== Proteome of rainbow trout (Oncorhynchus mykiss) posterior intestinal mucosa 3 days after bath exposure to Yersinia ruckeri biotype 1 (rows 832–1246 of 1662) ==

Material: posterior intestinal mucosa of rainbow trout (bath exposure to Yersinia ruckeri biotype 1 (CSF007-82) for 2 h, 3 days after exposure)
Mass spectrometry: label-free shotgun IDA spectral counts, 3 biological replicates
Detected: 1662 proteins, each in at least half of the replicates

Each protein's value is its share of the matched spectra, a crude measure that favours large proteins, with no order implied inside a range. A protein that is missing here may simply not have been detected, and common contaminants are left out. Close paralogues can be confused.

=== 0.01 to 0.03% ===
id,protein
A0A060W9F0,26S proteasome non-ATPase regulatory subunit 6
A0A060WU33,Gfo/Idh/MocA-like oxidoreductase N-terminal domain-containing protein
A0A060X5P5,Heme-binding protein 2
A0A060Y9J1,trypsin
A0A060YKH3,Delta-aminolevulinic acid dehydratase
A0A8C7LR44,Peroxisomal carnitine O-octanoyltransferase
A0A8C7LUF7,"Mucin 2, oligomeric mucus/gel-forming"
A0A8C7NCJ8,VWFD domain-containing protein
A0A8C7NK04,Ig-like domain-containing protein
A0A8C7P0U0,phosphopyruvate hydratase
A0A8C7PUI3,Phosphatidylethanolamine binding protein 1
A0A8C7PY94,N-acetyl-D-glucosamine kinase
A0A8C7QD01,2-oxoadipate dehydrogenase complex component E1
A0A8C7QMC9,PDZ and LIM domain protein 3
A0A8C7QR11,Meprin A subunit
A0A8C7QZ79,Aspartate aminotransferase
A0A8C7R4P3,Neutral cholesterol ester hydrolase 1
A0A8C7R9J5,"Phosphatidylinositol-3,4,5-trisphosphate 3-phosphatase"
A0A8C7RG92,Chloride intracellular channel protein
A0A8C7RNP6,Biliverdin reductase B
A0A8C7SIJ7,"Glutathione S-transferase 3, mitochondrial"
A0A8C7SJD8,Large ribosomal subunit protein P2
A0A8C7SK75,small monomeric GTPase
A0A8C7SLN6,Protein transport protein Sec61 subunit beta
A0A8C7SPA2,"Integrin, alpha 1"
A0A8C7T5Y5,Alpha-actinin-4
A0A8C7TLL2,Neuroblast differentiation-associated protein AHNAK
A0A8C7TYK8,Caldesmon 1b
A0A8C7TZI6,dipeptidyl-peptidase I
A0A8C7U0A9,Carnitine O-acetyltransferase
A0A8C7U1S0,Low-density lipoprotein receptor-related protein 2
A0A8C7U391,Acyl-CoA thioesterase 19
A0A8C7U5H2,Glutamate dehydrogenase
A0A8C7UJA6,Septin
A0A8C7UQF0,"Collagen, type XII, alpha 1b"
A0A8C7VQA0,Calponin-homology (CH) domain-containing protein
A0A8C7VX59,Serine/arginine-rich splicing factor 5
A0A8K9UGQ2,Fibrinogen C-terminal domain-containing protein
A0A8K9UIT9,Calponin-homology (CH) domain-containing protein
A0A8K9UJR1,Molybdenum cofactor sulfurase middle domain-containing protein
A0A8K9V5S1,Ubiquitin carboxyl-terminal hydrolase
A0A8K9V778,KH-type splicing regulatory protein
A0A8K9V9Z2,Lysosomal-associated membrane protein 2
A0A8K9VA23,Phosphoinositide phospholipase C
A0A8K9WQF6,Reactive intermediate imine deaminase A homolog
A0A8K9WY53,Xanthine dehydrogenase/oxidase
A0A8K9WYT3,Cullin associated and neddylation dissociated 1
A0A8K9X3B4,Annexin
A0A8K9XUH8,Prosaposin
A0A8K9Y6B4,Uncharacterized protein
A0A8L0DLM9,Endoplasmic reticulum transmembrane protein
A0A8L0DQD7,VWFD domain-containing protein
acad9,"Complex I assembly factor ACAD9, mitochondrial"
ACMSD,2-amino-3-carboxymuconate-6-semialdehyde decarboxylase
acp1,Low molecular weight phosphotyrosine protein phosphatase
ACTB,Actin beta
agxta,Alanine--glyoxylate aminotransferase
ahsg2,Cystatin fetuin-A-type domain-containing protein
akr7a3,"Aldo-keto reductase family 7, member A3 (aflatoxin aldehyde reductase)"
aldh8a1,2-aminomuconic semialdehyde dehydrogenase
anpeplb,Aminopeptidase
anxa13l,Annexin
APOC-Ia,Apolipoprotein C Ia
arfip1,ADP-ribosylation factor interacting protein 1 (arfaptin 1)
ARPC3,Actin-related protein 2/3 complex subunit 3
ASC,Apoptosis-associated speck-like protein containing a CARD
atp5f1d,"ATP synthase F(1) complex subunit delta, mitochondrial"
atp5fa1,ATP synthase subunit alpha
ATP5J,"ATP synthase peripheral stalk subunit F6, mitochondrial"
ATPO,Oligomycin sensitivity conferral protein
bckdha,"2-oxoisovalerate dehydrogenase subunit alpha, mitochondrial"
bpnt1,"3'(2'),5'-bisphosphate nucleotidase 1"
cbx5,"Chromobox homolog 5 (HP1 alpha homolog, Drosophila)"
cfd,trypsin
cfh,Complement factor H
cirbp,Cold inducible RNA binding protein
col1a1,Collagen 1a1
col1a2,Collagen alpha-2(I) chain
CYC,Cytochrome c
dpt,Dermatopontin
ECHM,"Enoyl-CoA hydratase, mitochondrial"
eci1,"Enoyl-CoA delta isomerase 1, mitochondrial"
eef1db,Eukaryotic translation elongation factor 1 delta b (guanine nucleotide exchange protein)
ehd1a,EH domain-containing protein 1
EIF3D,Eukaryotic translation initiation factor 3 subunit D
EIF3G,Eukaryotic translation initiation factor 3 subunit G
EIF3K,Eukaryotic translation initiation factor 3 subunit K
epdl1,Ependymin
eprs1,Bifunctional glutamate/proline--tRNA ligase
fermt2,PH domain-containing protein
fis1,Mitochondrial fission 1 protein
galk1,Galactokinase
ganaba,Neutral alpha-glucosidase AB
glb1l,"Galactosidase, beta 1-like"
glrx,Glutaredoxin-1
gmfb,Glia maturation factor
gpx1b2,Glutathione peroxidase
GSONMT00000485001,Ras-related protein Rab-7a
GSONMT00000651001,IF rod domain-containing protein
GSONMT00000854001,Cell division control protein 42 homolog
GSONMT00001957001,6-phosphogluconolactonase
GSONMT00003741001,DnaJ homolog subfamily A member 2
GSONMT00003850001,ADF-H domain-containing protein
GSONMT00006368001,Amidohydrolase-related domain-containing protein
GSONMT00006369001,Amidohydrolase-related domain-containing protein
GSONMT00006503001,Chloride intracellular channel protein
GSONMT00007397001,Scaffold protein ILK
GSONMT00007653001,Phosphatidylinositol transfer protein beta isoform
GSONMT00009080001,Aldehyde dehydrogenase
GSONMT00009381001,histidine--tRNA ligase
GSONMT00009390001,"N-alpha-acetyltransferase 15, NatA auxiliary subunit"
GSONMT00009859001,Collagen alpha-1(XII) chain
GSONMT00011405001,carbonyl reductase (NADPH)
GSONMT00011806001,Apolipoprotein A-IV
GSONMT00012009001,14-3-3 domain-containing protein
GSONMT00012299001,RRM domain-containing protein
GSONMT00012332001,Uncharacterized protein
GSONMT00012928001,ATP-dependent DNA helicase
GSONMT00013079001,Acidic leucine-rich nuclear phosphoprotein 32 family member
GSONMT00013217001,Na(+)/H(+) exchange regulatory cofactor NHE-RF
GSONMT00014674001,"Cytochrome P450, family 2, subfamily X, polypeptide 7"
GSONMT00015812001,Myosin motor domain-containing protein
GSONMT00016374001,Malate dehydrogenase
GSONMT00016568001,DNA helicase
GSONMT00016593001,Globin domain-containing protein
GSONMT00017464001,Cadherin domain-containing protein
GSONMT00017713001,Uncharacterized protein
GSONMT00018408001,Letm1 RBD domain-containing protein
GSONMT00018936001,Peptidyl-prolyl cis-trans isomerase
GSONMT00020083001,S-phase kinase-associated protein 1
GSONMT00020438001,Serpin H1
GSONMT00020896001,Core histone macro-H2A
GSONMT00021275001,Uncharacterized protein
GSONMT00022085001,Calnexin
GSONMT00022183001,Uncharacterized protein
GSONMT00022853001,Cholesterol 24-hydroxylase-like
GSONMT00023540001,RRM domain-containing protein
GSONMT00023603001,"Glutathione S-transferase 3, mitochondrial"
GSONMT00023869001,Fucose mutarotase
GSONMT00024817001,Hydroxysteroid (17-beta) dehydrogenase 14
GSONMT00025315001,SH3 domain-binding glutamic acid-rich-like protein 3
GSONMT00025708001,Triosephosphate isomerase
GSONMT00025868001,Methyltransferase type 11 domain-containing protein
GSONMT00026647001,F-actin-capping protein subunit alpha
GSONMT00026719001,C-type lectin domain-containing protein
GSONMT00027468001,"Malate dehydrogenase, cytoplasmic"
GSONMT00028384001,RRM domain-containing protein
GSONMT00029585001,Pre-mRNA-processing factor 39
GSONMT00030267001,F-actin-capping protein subunit alpha
GSONMT00030380001,Kinesin-like protein
GSONMT00032841001,small monomeric GTPase
GSONMT00033673001,RRM domain-containing protein
GSONMT00034373001,Actin-related protein 2/3 complex subunit 5
GSONMT00034713001,Prothymosin alpha
GSONMT00036132001,Protein S100
GSONMT00036965001,Small nuclear ribonucleoprotein Sm D3
GSONMT00037118001,aldehyde oxidase
GSONMT00037544001,"Delta(3,5)-Delta(2,4)-dienoyl-CoA isomerase, mitochondrial"
GSONMT00038674001,RRM domain-containing protein
GSONMT00039824001,Proteasome subunit alpha type
GSONMT00040684001,Malic enzyme
GSONMT00041656001,PurE domain-containing protein
GSONMT00046723001,L-type lectin-like domain-containing protein
GSONMT00046792001,legumain
GSONMT00047321001,Ras-related protein Rab-14
GSONMT00047776001,Uncharacterized protein
GSONMT00048106001,UBC core domain-containing protein
GSONMT00048869001,Carboxypeptidase A1
GSONMT00049674001,Heterochromatin protein 1-binding protein 3
GSONMT00049793001,Plectin/eS10 N-terminal domain-containing protein
GSONMT00050258001,CREG-like beta-barrel domain-containing protein
GSONMT00050695001,"Splicing factor, arginine/serine-rich 7"
GSONMT00051262001,isocitrate dehydrogenase (NADP(+))
GSONMT00051539001,Galectin
GSONMT00052323001,omega-amidase
GSONMT00053602001,Translocon-associated protein subunit alpha
GSONMT00053924001,Fructose-bisphosphate aldolase
GSONMT00054938001,Peptidase M24 domain-containing protein
GSONMT00055225001,Signal peptidase complex subunit 2
GSONMT00057075001,Tubulin alpha chain
GSONMT00057193001,Fatty acid binding protein 4a
GSONMT00057241001,non-specific serine/threonine protein kinase
GSONMT00058294001,UDP-N-acetylhexosamine pyrophosphorylase
GSONMT00058901001,Pre-mRNA-processing-splicing factor 8
GSONMT00058939001,Apolipoprotein M
GSONMT00059365001,Nucleosome assembly protein 1-like 1
GSONMT00061512001,B30.2/SPRY domain-containing protein
GSONMT00061962001,V-type proton ATPase subunit a
GSONMT00062311001,Large ribosomal subunit protein eL34
GSONMT00063579001,Parvalbumin
GSONMT00064891001,glutamine--fructose-6-phosphate transaminase (isomerizing)
GSONMT00065950001,"Medium-chain acyl-CoA ligase ACSF2, mitochondrial"
GSONMT00065953001,"Medium-chain acyl-CoA ligase ACSF2, mitochondrial"
GSONMT00066005001,Uncharacterized protein
GSONMT00066189001,Nucleolar protein 56
GSONMT00066865001,Electron transfer flavoprotein-ubiquinone oxidoreductase
GSONMT00067511001,ATP-dependent 6-phosphofructokinase
GSONMT00067634001,Sorting nexin
GSONMT00067683001,Dynein light chain
GSONMT00069299001,Heterogeneous nuclear ribonucleoprotein D-like
GSONMT00069375001,Adenylosuccinate synthetase
GSONMT00069535001,Peroxiredoxin-5
GSONMT00069560001,ADF-H domain-containing protein
GSONMT00070561001,Profilin
GSONMT00070664001,Exportin-2
GSONMT00070732001,Activated RNA polymerase II transcriptional coactivator p15
GSONMT00070788001,V-type proton ATPase subunit E 1
GSONMT00070832001,Cytochrome b5
GSONMT00071029001,Uridine 5'-monophosphate synthase
GSONMT00071499001,DZF domain-containing protein
GSONMT00071609001,Proteasome subunit beta
GSONMT00071869001,Calponin-homology (CH) domain-containing protein
GSONMT00071998001,Septin
GSONMT00072031001,Large ribosomal subunit protein P2
GSONMT00072118001,Hyaluronan/mRNA-binding protein domain-containing protein
GSONMT00072982001,COP9 signalosome complex subunit 5
GSONMT00073251001,"Calpain 2, (m/II) large subunit b"
GSONMT00074087001,Prostamide/prostaglandin F synthase
GSONMT00074316001,Histone-binding protein RBBP4-like N-terminal domain-containing protein
GSONMT00075017001,Amino acid transporter heavy chain SLC3A1
GSONMT00075275001,Phospholipase B-like
GSONMT00076081001,"Succinate dehydrogenase [ubiquinone] iron-sulfur subunit, mitochondrial"
GSONMT00076673001,Serine/threonine protein phosphatase 2A regulatory subunit
GSONMT00077292001,Rab GDP dissociation inhibitor
GSONMT00077567001,Hypoxia up-regulated protein 1
GSONMT00078107001,PDZ and LIM domain protein 1
GSONMT00078402001,"Peroxisomal 2,4-dienoyl-CoA reductase [(3E)-enoyl-CoA-producing]"
GSONMT00078661001,Phosphatidylinositol transfer protein alpha isoform
GSONMT00078710001,"NADH dehydrogenase [ubiquinone] iron-sulfur protein 8, mitochondrial"
GSONMT00078859001,Uncharacterized protein
GSONMT00079081001,Flotillin
GSONMT00079626001,aldose reductase
GSONMT00079827001,Calcyclin-binding protein
GSONMT00080163001,Cysteine and glycine-rich protein 1
GSONMT00081138001,High mobility group nucleosome-binding domain-containing protein 3
GSONMT00082786001,S-adenosylmethionine synthase
gstz1,Maleylacetoacetate isomerase
HA2B,"H-2 class II histocompatibility antigen, A-B alpha chain"
hint1,Histidine triad nucleotide binding protein 1
hmgb3a,High mobility group box 3a
HNMT,Histamine N-methyltransferase
hsd17b10,3-hydroxyacyl-CoA dehydrogenase type-2
hspb1,Heat shock protein beta-1
IF33,Eukaryotic translation initiation factor 3 subunit H
krt18,"Keratin, type I cytoskeletal 18"
KYNU,Kynureninase
leg1,Protein LEG1 homolog
LOC100136067,glutamate dehydrogenase
LOC100136197,14-3-3 protein epsilon
LOC100301685,"Dehydrogenase/reductase (SDR family) member 13a, tandem duplicate 1"
LOC110485294,"Medium-chain acyl-CoA ligase ACSF2, mitochondrial"
LOC110485518,heme oxygenase (biliverdin-producing)
LOC110485609,Aspartate aminotransferase
LOC110485640,AP-1 complex subunit mu-2
LOC110485742,Methyltransferase-like 26
LOC110485989,26S proteasome non-ATPase regulatory subunit 12
LOC110486056,Spectrin beta chain
LOC110486209,"All-trans-retinol 13,14-reductase"
LOC110486250,ATP-citrate synthase
LOC110486362,Glucosidase 2 subunit beta
LOC110487009,Coronin
LOC110487897,Programmed cell death 6-interacting protein
LOC110488465,26S proteasome regulatory subunit 6B
LOC110489185,Transmembrane p24 trafficking protein 9
LOC110489961,UDP-glucuronosyltransferase
LOC110489963,Malic enzyme
LOC110490648,exodeoxyribonuclease III
LOC110491314,Lissencephaly-1 homolog
LOC110492600,ATP synthase subunit b
LOC110493206,Calcium-transporting ATPase
LOC110493498,Myosin heavy chain 11
LOC110494072,Proline/arginine-rich end leucine-rich repeat protein
LOC110494181,Aminopeptidase B
LOC110494616,Dolichyl-diphosphooligosaccharide--protein glycosyltransferase subunit 2
LOC110494840,Mimecan
LOC110495627,Serum deprivation-response protein
LOC110496345,PWWP domain-containing protein
LOC110496527,"Selenide, water dikinase 1"
LOC110496716,SAC domain-containing protein
LOC110497470,N-acyl-aromatic-L-amino acid amidohydrolase
LOC110497925,"Dihydrolipoyllysine-residue succinyltransferase component of 2-oxoglutarate dehydrogenase complex, mitochondrial"
LOC110500004,NADH-cytochrome b5 reductase
LOC110501702,LIM domain-containing protein
LOC110501977,Small ubiquitin-related modifier
LOC110502667,Phosphoglycerate mutase
LOC110502815,Non-selective voltage-gated ion channel VDAC2
LOC110504016,Clathrin heavy chain
LOC110504944,RNA binding motif protein X-linked
LOC110505424,UDP-glucose 4-epimerase
LOC110505726,26S proteasome regulatory subunit 4
LOC110506260,Lactoylglutathione lyase
LOC110506981,Hydroxysteroid (17-beta) dehydrogenase 12b
LOC110507581,Thymus-specific serine protease
LOC110507631,Acidic leucine-rich nuclear phosphoprotein 32 family member
LOC110507770,Thioredoxin domain-containing protein 17
LOC110507788,ATP binding cassette subfamily B member 4
LOC110509015,Sushi domain-containing protein
LOC110509975,Peroxiredoxin-5
LOC110514005,B30.2/SPRY domain-containing protein
LOC110514522,General vesicular transport factor p115
LOC110514875,Annexin
LOC110514890,Lamin A/C
LOC110517348,Complement C3
LOC110519243,"Catenin (cadherin-associated protein), delta 1"
LOC110522458,"Methylmalonate-semialdehyde/malonate-semialdehyde dehydrogenase [acylating], mitochondrial"
LOC110522815,"Procollagen, type V, alpha 1"
LOC110523429,Beta-centractin
LOC110523963,Transmembrane protein 38B
LOC110524132,Si:ch211-1a19.3
LOC110524208,Scaffold attachment factor B
LOC110524388,Testin
LOC110524889,Cytoplasmic FMR1-interacting protein
LOC110525202,Mesencephalic astrocyte-derived neurotrophic factor
LOC110525377,Heterogeneous nuclear ribonucleoprotein K
LOC110525504,SET nuclear proto-oncogene a
LOC110525880,Caspase-3
LOC110527222,Bifunctional purine biosynthesis protein ATIC
LOC110527295,Splicing factor U2AF 35 kDa subunit
LOC110527338,RNA helicase
LOC110527371,Polypyrimidine tract-binding protein 1
LOC110527501,small monomeric GTPase
LOC110527635,Microsomal glutathione S-transferase 1
LOC110528021,protein deglycase
LOC110529356,Enhancer of rudimentary homolog
LOC110529836,Heterogeneous nuclear ribonucleoprotein U
LOC110529894,Ras-related protein Rab
LOC110530568,Coatomer subunit alpha
LOC110530587,Uncharacterized protein
LOC110530588,Non-selective voltage-gated ion channel VDAC2
LOC110530609,Catechol-O-methyltransferase domain containing 1
LOC110531420,40S ribosomal protein S4
LOC110531544,RRM domain-containing protein
LOC110531583,Calpain-1 catalytic subunit
LOC110531827,Macrophage-capping protein
LOC110532278,ADP-ribosylation factor-like protein 8A
LOC110532457,Cell division control protein 42 homolog
LOC110532719,Translocon-associated protein subunit delta
LOC110533254,UDP-glycosyltransferases domain-containing protein
LOC110533358,Septin
LOC110533595,Phosphoglycerate kinase
LOC110533931,Nucleophosmin
LOC110534484,Signal peptidase complex subunit 3
LOC110534489,15-hydroxyprostaglandin dehydrogenase
LOC110535224,Allograft inflammatory factor 1-like EF-hand domain-containing protein
LOC110536041,Drebrin-like b
LOC110536057,GOLD domain-containing protein
LOC110536471,Uncharacterized protein
LOC110536525,Large ribosomal subunit protein uL30
LOC110537664,DNA-(apurinic or apyrimidinic site) lyase
LOC110537724,small monomeric GTPase
LOC110537832,"Complement component 1 Q subcomponent-binding protein, mitochondrial"
LOC110538182,"2',3'-cyclic-nucleotide 3'-phosphodiesterase"
LOC110538196,Caveolae associated protein 1
LOC110538203,C1q domain-containing protein
LOC110538289,Interleukin enhancer binding factor 3b
LOC110538508,Growth factor receptor-bound protein 2b
LOC110538589,small monomeric GTPase
LOC110538650,Cytochrome c oxidase subunit NDUFA4
LOC110538952,116 kDa U5 small nuclear ribonucleoprotein component
LOC118936247,NADPH oxidase 2
LOC118936601,Tubulin polymerization-promoting protein family member 3
LOC118936829,UDP-glucose 6-dehydrogenase
macrod1,Mono-ADP ribosylhydrolase 1
mat2al,S-adenosylmethionine synthase
mccc2,"Methylcrotonoyl-CoA carboxylase beta chain, mitochondrial"
MGN,Protein mago nashi homolog
MGST1,Microsomal glutathione S-transferase 1
MTAP,S-methyl-5'-thioadenosine phosphorylase
myo1d,Myosin 1D
napab,"N-ethylmaleimide-sensitive factor attachment protein, alpha b"
nipsnap3a,Nipsnap homolog 3A (C. elegans)
NTF2,Nuclear transport factor 2
OLA1,Obg-like ATPase 1
Onmy-DAB,MHC class II beta chain
pcyox1,Prenylcysteine oxidase 1
pecr,Peroxisomal trans-2-enoyl-CoA reductase
pfkla,ATP-dependent 6-phosphofructokinase
pgm5,Phosphoglucomutase 5
pipox,Peroxisomal sarcosine oxidase
pla2g12a,Caspase-6
plscr3a,Phospholipid scramblase
PRPS2,ribose-phosphate diphosphokinase
PSB4,Proteasome subunit beta
PSMB10(b),Proteasome subunit beta
psmb3,Proteasome subunit beta type-3
psmc3,AAA+ ATPase domain-containing protein
psmd8,26S proteasome non-ATPase regulatory subunit 8
Q6UFZ3,14-3-3 protein gamma-1
RBM8A,RNA-binding protein 8A
rbtstat3,Signal transducer and activator of transcription
rplp1,Large ribosomal subunit protein P1
S8,Type I keratin S8
sdr16c5b,"Short chain dehydrogenase/reductase family 16C, member 5b"
sept9b,Septin 9b
si:dkey-10o6.2,Fe2OG dioxygenase domain-containing protein
SNRPC,U1 small nuclear ribonucleoprotein C
snrpd1,Small nuclear ribonucleoprotein Sm D1
sod2,Superoxide dismutase
SPC18,Signal peptidase complex catalytic subunit SEC11
SPTBN1,Spectrin beta chain
sri,Sorcin
STX7,Syntaxin-7
SUCLA2,Succinate--CoA ligase
suclg1,Succinate--CoA ligase
sult1st6,Sulfotransferase
tars1,threonine--tRNA ligase
tgfbi,Transforming growth factor-beta-induced protein ig-h3
tollipb,Toll-interacting protein B
tymp,Glycosyl transferase family 3 domain-containing protein
u2af2a,Splicing factor U2AF subunit
UCRH,Cytochrome b-c1 complex subunit 6
uqcr10,Complex III subunit 9
vaspb,Vasodilator-stimulated phosphoprotein
ybx1,Y box binding protein 1
zgc:63587,Zgc:63587